== Human plasma metabolites more than 28 days after COVID-19 diagnosis compared with samples taken before diagnosis (negative-ion LC-MS) ==

Plasma from a hospital biobank cohort of people who all later tested positive for SARS-CoV-2 was profiled by untargeted LC-MS/MS in negative ionization mode. Samples collected more than 28 days after diagnosis are compared with samples taken before diagnosis. Most individuals contributed a sample at only one time point.

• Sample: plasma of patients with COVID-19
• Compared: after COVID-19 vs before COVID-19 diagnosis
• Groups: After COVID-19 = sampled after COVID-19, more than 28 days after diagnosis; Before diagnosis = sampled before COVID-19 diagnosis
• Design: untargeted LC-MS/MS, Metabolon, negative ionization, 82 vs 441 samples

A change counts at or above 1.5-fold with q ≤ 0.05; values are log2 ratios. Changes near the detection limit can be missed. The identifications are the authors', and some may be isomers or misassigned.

Of 336 compounds tested, 4 were higher and 1 lower in “After COVID-19” than in “Before diagnosis”.

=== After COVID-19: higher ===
Metabolite	Log2 ratio
CMPF (tentative)	+0.8
2-Hydroxyoctanoic acid	+0.7
Eicosanedioic acid	+0.7
6-Bromotryptophan	+0.7

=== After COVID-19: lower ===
Compound	Log2 ratio
N-Stearoyltaurine	-0.8

CMPF, a furan fatty acid metabolite that is higher in plasma after fish intake, is among the higher metabolites. Some differences after recovery could therefore reflect diet or the time of year rather than lasting effects of infection.